si:ch211-251b21.1 Glutamate receptor in Danio rerio

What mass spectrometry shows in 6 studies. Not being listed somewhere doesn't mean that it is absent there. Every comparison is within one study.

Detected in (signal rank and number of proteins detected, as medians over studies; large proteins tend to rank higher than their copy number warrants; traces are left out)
- telencephalon — no. 78 of 700 (1 study)
- larva — no. 160 of 1300 (1 study)
- tectum and habenula — no. 210 of 720 (1 study)
- larval trunk — no. 640 of 5700 (1 study)
- eye — no. 730 of 2700 (1 study)
- embryo — no. 520 of 1000 (2 studies, 330 to 700)